# Caprin-1 (MGAL_10B085998) in Mytilus galloprovincialis

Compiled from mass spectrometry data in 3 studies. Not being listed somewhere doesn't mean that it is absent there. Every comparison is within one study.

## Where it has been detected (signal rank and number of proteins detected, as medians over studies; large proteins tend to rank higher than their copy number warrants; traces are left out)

- hemocytes [no. 560 of 1100 (1 study)]
- oocytes [no. 1100 of 2700 (1 study)]
- gill [no. 1500 of 3600 (1 study)]